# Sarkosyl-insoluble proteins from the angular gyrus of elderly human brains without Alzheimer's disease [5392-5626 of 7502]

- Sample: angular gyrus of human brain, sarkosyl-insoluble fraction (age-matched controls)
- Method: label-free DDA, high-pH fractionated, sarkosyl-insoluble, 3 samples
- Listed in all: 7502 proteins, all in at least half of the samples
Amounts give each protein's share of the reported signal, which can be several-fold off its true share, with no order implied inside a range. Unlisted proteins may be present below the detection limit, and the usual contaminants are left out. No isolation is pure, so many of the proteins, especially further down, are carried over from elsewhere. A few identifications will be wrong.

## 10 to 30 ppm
symbol,protein,known location
ABCC8,ATP-binding cassette sub-family C member 8,cell membrane
ACTA1,"Actin, alpha skeletal muscle",cytoplasm and cytoskeleton
ACVR1C,Activin receptor type-1C,membrane
ADISSP,Adipose-secreted signaling protein,secreted
AIMP2,Aminoacyl tRNA synthase complex-interacting multifunctional protein 2,cytoplasm and cytosol
ALG13,UDP-N-acetylglucosamine transferase subunit ALG13,endoplasmic reticulum
ALKBH4,Alpha-ketoglutarate-dependent dioxygenase alkB homolog 4,cytoplasm and nucleus
ALOX5AP,Arachidonate 5-lipoxygenase-activating protein,nucleus and endoplasmic reticulum
AMBRA1,Activating molecule in BECN1-regulated autophagy protein 1,endoplasmic reticulum and cytoplasm
AMER3,APC membrane recruitment protein 3,cell membrane
ANKRD10,Ankyrin repeat domain-containing protein 10,
APBB1IP,Amyloid beta A4 precursor protein-binding family B member 1-interacting protein,cell membrane and cell projection
ARHGAP40,Rho GTPase-activating protein 40,
ARHGDIB,Rho GDP-dissociation inhibitor 2,cytoplasm and cytosol
ARHGEF40,Rho guanine nucleotide exchange factor 40,cytoplasm
ARMT1,Damage-control phosphatase ARMT1,
ATG4C,Cysteine protease ATG4C,cytoplasm
ATP5IF1,"ATPase inhibitor, mitochondrial",mitochondrion
ATP6V1F,V-type proton ATPase subunit F,cytoplasmic vesicle and secretory vesicle
B4GALNT1,"Beta-1,4 N-acetylgalactosaminyltransferase 1",Golgi
B9D1,B9 domain-containing protein 1,cytoplasm and cytoskeleton
BCCIP,BRCA2 and CDKN1A-interacting protein,nucleus and cytoplasm
BCL2L13,Bcl-2-like protein 13,mitochondrion and nucleus
BMERB1,bMERB domain-containing protein 1,
BMP3,Bone morphogenetic protein 3,secreted
C1QBP,"Complement component 1 Q subcomponent-binding protein, mitochondrial",mitochondrion and nucleus
C9orf72,Guanine nucleotide exchange factor C9orf72,cytoplasm and nucleus
CA10,Carbonic anhydrase-related protein 10,
CABLES1,CDK5 and ABL1 enzyme substrate 1,nucleus and cytoplasm
CCDC124,Coiled-coil domain-containing protein 124,cytoplasm and cytoskeleton
CCDC158,Coiled-coil domain-containing protein 158,
CCDC40,Coiled-coil domain-containing protein 40,cytoplasm and cell projection
CD2AP,CD2-associated protein,cytoplasm and cytoskeleton
CDK5RAP3,CDK5 regulatory subunit-associated protein 3,endoplasmic reticulum and cytoplasm
CDKAL1,Threonylcarbamoyladenosine tRNA methylthiotransferase,endoplasmic reticulum
CERKL,Ceramide kinase-like protein,cytoplasm and nucleus
CERS6,Ceramide synthase 6,endoplasmic reticulum
CLDN12,Claudin-12,cell junction and tight junction
CLNS1A,Methylosome subunit pICln,cytoplasm and cytosol
CNDP1,Beta-Ala-His dipeptidase,secreted
COPZ1,Coatomer subunit zeta-1,cytoplasm and Golgi
CRYBG3,Very large A-kinase anchor protein,
CSGALNACT1,Chondroitin sulfate N-acetylgalactosaminyltransferase 1,Golgi
CXCL12,Stromal cell-derived factor 1,secreted
CYBRD1,Plasma membrane ascorbate-dependent reductase CYBRD1,cell membrane and apical cell membrane
CYTH3,Cytohesin-3,cytoplasm and cytosol
DCX,Neuronal migration protein doublecortin,cytoplasm and cell projection
DFFA,DNA fragmentation factor subunit alpha,cytoplasm
DHCR24,Delta(24)-sterol reductase,endoplasmic reticulum and Golgi
DNAJC2,DnaJ homolog subfamily C member 2,nucleus and cytoplasm
DOCK11,Dedicator of cytokinesis protein 11,
DPP3,Dipeptidyl peptidase 3,cytoplasm and cytosol
DPY19L3,Protein C-mannosyl-transferase DPY19L3,endoplasmic reticulum
DYRK1B,Dual specificity tyrosine-phosphorylation-regulated kinase 1B,nucleus and nucleolus
ECM1,Extracellular matrix protein 1,secreted and extracellular space
ECSIT,"Evolutionarily conserved signaling intermediate in Toll pathway, mitochondrial",cytoplasm and nucleus
EEIG2,EEIG family member 2,
EIF2B1,Translation initiation factor eIF2B subunit alpha,cytoplasm and cytosol
ELP5,Elongator complex protein 5,nucleus and cytoplasm
EMC10,ER membrane protein complex subunit 10,endoplasmic reticulum and secreted
ENGASE,Cytosolic endo-beta-N-acetylglucosaminidase,cytoplasm and cytosol
EPM2A,Laforin,cytoplasm and endoplasmic reticulum
EPPK1,Epiplakin,cytoplasm and cytoskeleton
EPS8,Epidermal growth factor receptor kinase substrate 8,cytoplasm and cell cortex
F12,Coagulation factor XII,secreted
FADS2,Acyl-CoA 6-desaturase,endoplasmic reticulum
FAM221A,Protein FAM221A,
FBXO31,F-box only protein 31,cytoplasm and cytoskeleton
FBXO6,F-box only protein 6,cytoplasm
FDX2,"Ferredoxin-2, mitochondrial",mitochondrion
FGFR2,Fibroblast growth factor receptor 2,cell membrane and Golgi
FHOD3,FH1/FH2 domain-containing protein 3,cytoplasm and cytoskeleton
FKBP1B,Peptidyl-prolyl cis-trans isomerase FKBP1B,cytoplasm and sarcoplasmic reticulum
FNTA,Protein farnesyltransferase/geranylgeranyltransferase type-1 subunit alpha,
GASK1B,Golgi-associated kinase 1B,Golgi
GLCCI1,Glucocorticoid-induced transcript 1 protein,
GMEB1,Glucocorticoid modulatory element-binding protein 1,nucleus and cytoplasm
GORASP1,Golgi reassembly-stacking protein 1,Golgi and endoplasmic reticulum
GPATCH11,G patch domain-containing protein 11,chromosome and centromere
GPC5,Glypican-5,cell membrane and secreted
GRWD1,Glutamate-rich WD repeat-containing protein 1,nucleus and nucleolus
GTPBP6,Putative GTP-binding protein 6,
HERC3,Probable E3 ubiquitin-protein ligase HERC3,cytoplasm and cytoplasmic vesicle
IAH1,Isoamyl acetate-hydrolyzing esterase 1 homolog,
IGHV4-61,Immunoglobulin heavy variable 4-61,secreted and cell membrane
IL1R2,Interleukin-1 receptor type 2,secreted and cell membrane
IRGC,Interferon-inducible GTPase 5,cell projection and cilium
ISCA1,"Iron-sulfur cluster assembly 1 homolog, mitochondrial",mitochondrion
KAT7,Histone acetyltransferase KAT7,nucleus and chromosome
KCNC3,Voltage-gated potassium channel KCNC3,cell membrane and presynaptic cell membrane
KIF3C,Kinesin-like protein KIF3C,cytoplasm and cytoskeleton
KLHDC3,Kelch domain-containing protein 3,cytoplasm
LDAF1,Lipid droplet assembly factor 1,endoplasmic reticulum and lipid droplet
LGI2,Leucine-rich repeat LGI family member 2,secreted
LRRC17,Leucine-rich repeat-containing protein 17,secreted and extracellular space
LSM4,U6 snRNA-associated Sm-like protein LSm4,nucleus
LSM5,U6 snRNA-associated Sm-like protein LSm5,nucleus
LYRM9,LYR motif-containing protein 9,
MACIR,Macrophage immunometabolism regulator,cytoplasm and cell projection
MBNL2,Muscleblind-like protein 2,nucleus and cytoplasm
MCM3AP,Germinal-center associated nuclear protein,nucleus and nuclear pore complex
MCMBP,Mini-chromosome maintenance complex-binding protein,nucleus
MDP1,Magnesium-dependent phosphatase 1,
METAP2,Methionine aminopeptidase 2,cytoplasm
METRN,Meteorin,secreted
METTL3,N(6)-adenosine-methyltransferase catalytic subunit METTL3,nucleus and cytoplasm
MIB1,E3 ubiquitin-protein ligase MIB1,cytoplasm and cytoskeleton
MINDY2,Ubiquitin carboxyl-terminal hydrolase MINDY-2,
MOB4,MOB-like protein phocein,cytoplasm and perinuclear region
MRNIP,MRN complex-interacting protein,nucleus and nucleoplasm
MRPL32,Large ribosomal subunit protein bL32m,mitochondrion
MRPL41,Large ribosomal subunit protein mL41,mitochondrion
MRPL44,Large ribosomal subunit protein mL44,mitochondrion
MRPL50,Large ribosomal subunit protein mL50,mitochondrion
MRPS30,Large ribosomal subunit protein mL65,mitochondrion
MRS2,"Magnesium transporter MRS2 homolog, mitochondrial",mitochondrion
MTG1,Mitochondrial ribosome-associated GTPase 1,mitochondrion
MTMR14,"Phosphatidylinositol-3,5-bisphosphate 3-phosphatase MTMR14",cytoplasm
MTMR3,"Phosphatidylinositol-3,5-bisphosphate 3-phosphatase MTMR3",cytoplasm and cytosol
MTX1,Metaxin-1,membrane and mitochondrion
MUC16,Mucin-16,cell membrane and secreted
MYO9B,Unconventional myosin-IXb,cytoplasm and cell cortex
NACAD,NAC-alpha domain-containing protein 1,cytoplasm and nucleus
NCOA2,Nuclear receptor coactivator 2,nucleus
NDUFAF6,"NADH dehydrogenase (ubiquinone) complex I, assembly factor 6",mitochondrion and cytoplasm
NECAP2,Adaptin ear-binding coat-associated protein 2,cytoplasmic vesicle and clathrin-coated vesicle membrane
NEDD8,Ubiquitin-like protein NEDD8,nucleus
NHSL3,NHS-like protein 3,
NLGN4X,"Neuroligin-4, X-linked",cell membrane and postsynaptic density membrane
NMNAT3,Nicotinamide/nicotinic acid mononucleotide adenylyltransferase 3,mitochondrion
NOP9,Nucleolar protein 9,
NPC2,NPC intracellular cholesterol transporter 2,secreted and endoplasmic reticulum
NPDC1,Neural proliferation differentiation and control protein 1,membrane
NR3C2,Mineralocorticoid receptor,cytoplasm and nucleus
NTN3,Netrin-3,secreted and extracellular space
NUP107,Nuclear pore complex protein Nup107,nucleus and nuclear pore complex
OAS3,2'-5'-oligoadenylate synthase 3,cytoplasm and nucleus
ORC5,Origin recognition complex subunit 5,nucleus and chromosome
OSBPL7,Oxysterol-binding protein-related protein 7,cytoplasm and cytosol
OTUD7A,OTU domain-containing protein 7A,cytoplasm and nucleus
PCDHB4,Protocadherin beta-4,cell membrane
PDCL,Phosducin-like protein,cell projection and cilium
PEX16,Peroxisomal membrane protein PEX16,peroxisome
PGM2,Phosphopentomutase,cytoplasm and cytosol
PHF14,PHD finger protein 14,nucleus and chromosome
PHLPP2,PH domain leucine-rich repeat-containing protein phosphatase 2,cytoplasm and membrane
PLCG2,"1-phosphatidylinositol 4,5-bisphosphate phosphodiesterase gamma-2",membrane raft
PLOD3,Multifunctional procollagen lysine hydroxylase and glycosyltransferase LH3,rough endoplasmic reticulum and endoplasmic reticulum
POLG2,DNA polymerase subunit gamma-2,mitochondrion
POLL,DNA polymerase lambda,nucleus and chromosome
POLR1A,DNA-directed RNA polymerase I subunit RPA1,nucleus and nucleolus
POLR2C,DNA-directed RNA polymerase II subunit RPB3,nucleus
POLR2G,DNA-directed RNA polymerase II subunit RPB7,nucleus
PPFIBP2,Liprin-beta-2,
PPHLN1,Periphilin-1,nucleus and cytoplasm
PPM1G,Protein phosphatase 1G,cytoplasm and membrane
PSMA8,Proteasome subunit alpha-type 8,nucleus
PTP4A3,Protein tyrosine phosphatase type IVA 3,cell membrane and early endosome
PVR,Poliovirus receptor,cell membrane and secreted
PXN,Paxillin,cytoplasm and cytoskeleton
R3HDM1,R3H domain-containing protein 1,
RAB3B,Ras-related protein Rab-3B,cell membrane and Golgi
RAB40B,Ras-related protein Rab-40B,cell membrane and cytoplasm
RABEP2,Rab GTPase-binding effector protein 2,cytoplasm and early endosome
RABGGTB,Geranylgeranyl transferase type-2 subunit beta,
RBCK1,RanBP-type and C3HC4-type zinc finger-containing protein 1,
RBM45,RNA-binding protein 45,cytoplasm and nucleus
RBM6,RNA-binding protein 6,nucleus
REEP6,Receptor expression-enhancing protein 6,endoplasmic reticulum and cytoplasmic vesicle
RFC1,Replication factor C subunit 1,nucleus
RFC5,Replication factor C subunit 5,nucleus
RNF114,E3 ubiquitin-protein ligase RNF114,cytoplasm and nucleus
RPAP3,RNA polymerase II-associated protein 3,
RPLP2,Large ribosomal subunit protein P2,
RPS6KB1,Ribosomal protein S6 kinase beta-1,synapse and synaptosome
RRM2B,Ribonucleoside-diphosphate reductase subunit M2 B,cytoplasm and nucleus
RTL8A,Retrotransposon Gag-like protein 8A,
S100B,Protein S100-B,cytoplasm and nucleus
SAP30BP,SAP30-binding protein,nucleus
SCFD2,Sec1 family domain-containing protein 2,
SEC11C,Signal peptidase complex catalytic subunit SEC11C,endoplasmic reticulum
SERINC1,Serine incorporator 1,endoplasmic reticulum
SERPINC1,Antithrombin-III,secreted and extracellular space
SH3D19,SH3 domain-containing protein 19,cytoplasm and nucleus
SLC4A1AP,Kanadaptin,nucleus and cytoplasm
SMARCAL1,SWI/SNF-related matrix-associated actin-dependent regulator of chromatin subfamily A-like protein 1,nucleus
SMG6,Telomerase-binding protein EST1A,nucleus and nucleolus
SNRPG,Small nuclear ribonucleoprotein G,cytoplasm and cytosol
SNRPN,Small nuclear ribonucleoprotein-associated protein N,nucleus
SPG21,Maspardin,cytoplasm and cytosol
SPRED2,"Sprouty-related, EVH1 domain-containing protein 2",cell membrane and cytoplasmic vesicle
SRCAP,Helicase SRCAP,nucleus
ST6GALNAC1,"Alpha-N-acetylgalactosaminide alpha-2,6-sialyltransferase 1",Golgi
SV2C,Synaptic vesicle glycoprotein 2C,cytoplasmic vesicle and secretory vesicle
SYBU,Syntabulin,cytoplasm and cytoskeleton
TACC1,Transforming acidic coiled-coil-containing protein 1,cytoplasm and nucleus
TBC1D9,TBC1 domain family member 9,
TCTN3,Tectonic-3,membrane
TERF2,Telomeric repeat-binding factor 2,nucleus and chromosome
TESC,Calcineurin B homologous protein 3,nucleus and cytoplasm
THADA,tRNA (32-2'-O)-methyltransferase regulator THADA,
TMEM121B,Transmembrane protein 121B,
TMEM163,Transmembrane protein 163,cytoplasmic vesicle and secretory vesicle
TMEM186,Transmembrane protein 186,mitochondrion
TMEM240,Transmembrane protein 240,synapse and cell membrane
TMPPE,Transmembrane protein with metallophosphoesterase domain,membrane
TMX1,Thioredoxin-related transmembrane protein 1,endoplasmic reticulum and mitochondrion
TOP3B,DNA topoisomerase 3-beta-1,
TOR1AIP2,Torsin-1A-interacting protein 2,endoplasmic reticulum and nucleus
TP53BP2,Apoptosis-stimulating of p53 protein 2,cytoplasm and perinuclear region
TPGS1,Tubulin polyglutamylase complex subunit 1,cytoplasm and cytoskeleton
TRAPPC12,Trafficking protein particle complex subunit 12,endoplasmic reticulum and nucleus
TRIM41,E3 ubiquitin-protein ligase TRIM41,cytoplasm and nucleus
TRIM65,E3 ubiquitin-protein ligase TRIM65,cytoplasm
TRIOBP,TRIO and F-actin-binding protein,nucleus and cytoplasm
TTC21B,Tetratricopeptide repeat protein 21B,cytoplasm and cytoskeleton
TTC9C,Tetratricopeptide repeat protein 9C,
TUBA3E,Tubulin alpha-3E chain,cytoplasm and cytoskeleton
UAP1L1,UDP-N-acetylhexosamine pyrophosphorylase-like protein 1,
UBAP1,Ubiquitin-associated protein 1,cytoplasm and cytosol
UNC45B,Protein unc-45 homolog B,cytoplasm and myofibril
USP13,Ubiquitin carboxyl-terminal hydrolase 13,cytoplasm
VAV1,Proto-oncogene vav,
VPS13B,Intermembrane lipid transfer protein VPS13B,recycling endosome membrane and cytoplasmic vesicle
VPS37C,Vacuolar protein sorting-associated protein 37C,late endosome membrane
WASH3P,Putative WAS protein family homolog 3,early endosome and early endosome membrane
WBP11,WW domain-binding protein 11,nucleus and cytoplasm
YAP1,Transcriptional coactivator YAP1,cytoplasm and nucleus
YIF1B,Protein YIF1B,endoplasmic reticulum and Golgi
YOD1,Ubiquitin thioesterase OTU1,cytoplasm
ZDBF2,DBF4-type zinc finger-containing protein 2,
ZMIZ2,Zinc finger MIZ domain-containing protein 2,nucleus
ZNF22,Zinc finger protein 22,nucleus
ZNF451,E3 SUMO-protein ligase ZNF451,nucleus and pml body
ZSWIM8,Zinc finger SWIM domain-containing protein 8,cytoplasm and cytosol